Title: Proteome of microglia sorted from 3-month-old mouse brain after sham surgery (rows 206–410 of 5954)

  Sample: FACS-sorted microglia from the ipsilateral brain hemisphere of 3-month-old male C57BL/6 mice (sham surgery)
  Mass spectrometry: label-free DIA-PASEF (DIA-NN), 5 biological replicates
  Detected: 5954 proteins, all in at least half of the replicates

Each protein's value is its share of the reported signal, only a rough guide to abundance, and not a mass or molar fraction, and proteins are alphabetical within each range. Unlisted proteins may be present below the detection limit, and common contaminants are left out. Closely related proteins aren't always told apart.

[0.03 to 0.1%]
gene name	description
Abi3	ABI gene family member 3
Acads	Short-chain specific acyl-CoA dehydrogenase, mitochondrial
Acat1	Acetyl-CoA acetyltransferase, mitochondrial
Acin1	Apoptotic chromatin condensation inducer in the nucleus
Acot2	Acyl-coenzyme A thioesterase 2, mitochondrial
Actl6a	Actin-like protein 6A
Actr2	Actin-related protein 2
Actr3	Actin-related protein 3
Ak1	Adenylate kinase isoenzyme 1
Akr1b1	Aldo-keto reductase family 1 member B1
Aldh2	Aldehyde dehydrogenase, mitochondrial
Alox5ap	Arachidonate 5-lipoxygenase-activating protein
Anp32b	Acidic leucine-rich nuclear phosphoprotein 32 family member B
Anxa11	Annexin A11
Anxa5	Annexin A5
Arg1	Arginase-1
Arhgdib	Rho GDP-dissociation inhibitor 2
Arpc2	Actin-related protein 2/3 complex subunit 2
Atm	Serine-protein kinase ATM
Atox1	Copper transport protein ATOX1
Atp5f1d	ATP synthase F(1) complex subunit delta, mitochondrial
Atp5me	ATP synthase F(0) complex subunit e, mitochondrial
Atp5mk	ATP synthase F(0) complex subunit k, mitochondrial
Atp5pf	ATP synthase peripheral stalk subunit F6, mitochondrial
Atp6v0d1	V-type proton ATPase subunit d 1
B2m	Beta-2-microglobulin
Banf1	Barrier-to-autointegration factor
Blmh	Bleomycin hydrolase
C1qa	Complement C1q subcomponent subunit A
C1qbp	Complement component 1 Q subcomponent-binding protein, mitochondrial
Cbln4	Cerebellin-4
Cbx3	Chromobox protein homolog 3
Cd2bp2	CD2 antigen cytoplasmic tail-binding protein 2
Cd68	Macrosialin
Cirbp	Cold-inducible RNA-binding protein
Ckmt1	Creatine kinase U-type, mitochondrial
Clic1	Chloride intracellular channel protein 1
Cltc	Clathrin heavy chain 1
Cnpy2	Protein canopy homolog 2
Cox4i1	Cytochrome c oxidase subunit 4 isoform 1, mitochondrial
Cox6c	Cytochrome c oxidase subunit 6C
Cox7c	Cytochrome c oxidase subunit 7C, mitochondrial
Creb1	Cyclic AMP-responsive element-binding protein 1
Cryl1	Lambda-crystallin homolog
Ctsb	Cathepsin B
Ctsl	Procathepsin L
Dbi	Acyl-CoA-binding protein
Ddx17	Probable ATP-dependent RNA helicase DDX17
Dhx9	ATP-dependent RNA helicase A
Dstn	Destrin
Dynll1	Dynein light chain 1, cytoplasmic
Eef1b	Elongation factor 1-beta
Eef2	Elongation factor 2
Eif4a1	Eukaryotic initiation factor 4A-I
Eif4h	Eukaryotic translation initiation factor 4H
Eif5a	Eukaryotic translation initiation factor 5A-1
Entpd1	Ectonucleoside triphosphate diphosphohydrolase 1
Etfa	Electron transfer flavoprotein subunit alpha, mitochondrial
Etfb	Electron transfer flavoprotein subunit beta
Fcer1g	High affinity immunoglobulin epsilon receptor subunit gamma
Fscn1	Fascin
Fubp1	Far upstream element-binding protein 1
Gdi2	Rab GDP dissociation inhibitor beta
Gltp	Glycolipid transfer protein
Gng2	Guanine nucleotide-binding protein G(I)/G(S)/G(O) subunit gamma-2
Golga2	Golgin subfamily A member 2
Got2	Aspartate aminotransferase, mitochondrial
Gstp1	Glutathione S-transferase P 1
H1-3	Histone H1.3
Hadhb	Trifunctional enzyme subunit beta, mitochondrial
Hcls1	Hematopoietic lineage cell-specific protein
Hdac1	Histone deacetylase 1
Hdgf	Hepatoma-derived growth factor
Hint1	Adenosine 5'-monophosphoramidase HINT1
Hmgb2	High mobility group protein B2
Hmgn2	Non-histone chromosomal protein HMG-17
Hnrnph1	Heterogeneous nuclear ribonucleoprotein H
Hnrnph3	Heterogeneous nuclear ribonucleoprotein H3
Hnrnpr	Heterogeneous nuclear ribonucleoprotein Q
Hnrnpul1	Heterogeneous nuclear ribonucleoprotein U-like protein 1
Hnrnpul2	Heterogeneous nuclear ribonucleoprotein U-like protein 2
Hsd17b4	Peroxisomal multifunctional enzyme type 2
Hspd1	60 kDa heat shock protein, mitochondrial
Idh3a	Isocitrate dehydrogenase [NAD] subunit alpha, mitochondrial
Itgb2	Integrin beta-2
Khdrbs1	KH domain-containing, RNA-binding, signal transduction-associated protein 1
Kpnb1	Importin subunit beta-1
Lamp1	Lysosome-associated membrane glycoprotein 1
Lamp2	Lysosome-associated membrane glycoprotein 2
Lamtor1	Ragulator complex protein LAMTOR1
Larp1	La-related protein 1
Ldha	L-lactate dehydrogenase A chain
Lmna	Prelamin-A/C
Lpcat2	Lysophosphatidylcholine acyltransferase 2
Lsp1	Lymphocyte-specific protein 1
Map4	Microtubule-associated protein 4
Mapre1	Microtubule-associated protein RP/EB family member 1
Mbp	Myelin basic protein
Mif	Macrophage migration inhibitory factor
Mlec	Malectin
Mpeg1	Macrophage-expressed gene 1 protein
Mtpn	Myotrophin
Myh9	Myosin-9
Myo1f	Unconventional myosin-If
Naca	Nascent polypeptide-associated complex subunit alpha, muscle-specific form
Naga	Alpha-N-acetylgalactosaminidase
Ndufa4	Cytochrome c oxidase subunit NDUFA4
Nme1	Nucleoside diphosphate kinase A
Npm1	Nucleophosmin
Nucb1	Nucleobindin-1
Numa1	Nuclear mitotic apparatus protein 1
Nutf2	Nuclear transport factor 2
Oxct1	Succinyl-CoA:3-ketoacid coenzyme A transferase 1, mitochondrial
Pabpc1	Polyadenylate-binding protein 1
Park7	Parkinson disease protein 7 homolog
Pcbp2	Poly(rC)-binding protein 2
Pcyt1a	Choline-phosphate cytidylyltransferase A
Pdia4	Protein disulfide-isomerase A4
Pdia6	Protein disulfide-isomerase A6
Pebp1	Phosphatidylethanolamine-binding protein 1
Pgk1	Phosphoglycerate kinase 1
Phb1	Prohibitin 1
Pld3	5'-3' exonuclease PLD3
Pnp	Purine nucleoside phosphorylase
Pon3	Serum paraoxonase/lactonase 3
Ppp1cb	Serine/threonine-protein phosphatase PP1-beta catalytic subunit
Prkag1	5'-AMP-activated protein kinase subunit gamma-1
Prkcsh	Glucosidase 2 subunit beta
Psma3	Proteasome subunit alpha type-3
Psma5	Proteasome subunit alpha type-5
Psma6	Proteasome subunit alpha type-6
Psmb1	Proteasome subunit beta type-1
Psmb4	Proteasome subunit beta type-4
Psme2	Proteasome activator complex subunit 2
Ptma	Prothymosin alpha
Pycard	Apoptosis-associated speck-like protein containing a CARD
Rab14	Ras-related protein Rab-14
Rab1a	Ras-related protein Rab-1A
Rab6a	Ras-related protein Rab-6A
Rbm14	RNA-binding protein 14
Rbm8a	RNA-binding protein 8A
Rbmxl1	RNA binding motif protein, X-linked-like-1
Rcc1	Regulator of chromosome condensation
Rhoa	Transforming protein RhoA
Rhog	Rho-related GTP-binding protein RhoG
Rnaset2a/Rnaset2b	Ribonuclease T2-A
Rpl22	Large ribosomal subunit protein eL22
Rpl23a	Large ribosomal subunit protein uL23
Rpl7	Large ribosomal subunit protein uL30
Rplp0	Large ribosomal subunit protein uL10
Rplp1	Large ribosomal subunit protein P1
Rpn1	Dolichyl-diphosphooligosaccharide--protein glycosyltransferase subunit 1
Rps12	Small ribosomal subunit protein eS12
Rps14	Small ribosomal subunit protein uS11
Rps20	Small ribosomal subunit protein uS10
Rps25	Small ribosomal subunit protein eS25
Rps3	Small ribosomal subunit protein uS3
Rrbp1	Ribosome-binding protein 1
Sar1a	Small COPII coat GTPase SAR1A
Scarb2	Lysosome membrane protein 2
Scp2	Sterol carrier protein 2
Sdhb	Succinate dehydrogenase [ubiquinone] iron-sulfur subunit, mitochondrial
Sec61b	Protein transport protein Sec61 subunit beta
Sec61g	Protein transport protein Sec61 subunit gamma
Serbp1	SERPINE1 mRNA-binding protein 1
Serpine2	Glia-derived nexin
Sf3a1	Splicing factor 3A subunit 1
Slc25a3	Solute carrier family 25 member 3
Slc3a2	Amino acid transporter heavy chain SLC3A2
Slmap	Sarcolemmal membrane-associated protein
Smarcc2	SWI/SNF complex subunit SMARCC2
Snap25	Synaptosomal-associated protein 25
Snrpb/Snrpn	Small nuclear ribonucleoprotein-associated protein B
Snrpd2	Small nuclear ribonucleoprotein Sm D2
Snrpf	Small nuclear ribonucleoprotein F
Snrpg	Small nuclear ribonucleoprotein G
Snu13	NHP2-like protein 1
Snx2	Sorting nexin-2
Sod2	Superoxide dismutase [Mn], mitochondrial
Srsf5	Serine/arginine-rich splicing factor 5
Ssr1	Translocon-associated protein subunit alpha
Ssr4	Translocon-associated protein subunit delta
St13	Hsc70-interacting protein
Stau1	Double-stranded RNA-binding protein Staufen homolog 1
Syngr1	Synaptogyrin-1
Tkt	Transketolase
Tln1	Talin-1
Tmed10	Transmembrane emp24 domain-containing protein 10
Tmed7	Transmembrane emp24 domain-containing protein 7
Tmed9	Transmembrane emp24 domain-containing protein 9
Trap1	Heat shock protein 75 kDa, mitochondrial
Tubb6	Tubulin beta-6 chain
U2af1	Splicing factor U2AF 35 kDa subunit
U2af2	Splicing factor U2AF 65 kDa subunit
Ube2i	SUMO-conjugating enzyme UBC9
Ube2l3	Ubiquitin-conjugating enzyme E2 L3
Ube2n	Ubiquitin-conjugating enzyme E2 N
Ube2v1	Ubiquitin-conjugating enzyme E2 variant 1
Uqcr10	Cytochrome b-c1 complex subunit 9
Uqcrc1	Cytochrome b-c1 complex subunit 1, mitochondrial
Vcp	Transitional endoplasmic reticulum ATPase
Wasf2	Actin-binding protein WASF2
Wdr1	WD repeat-containing protein 1
Ywhag	14-3-3 protein gamma
Ywhaq	14-3-3 protein theta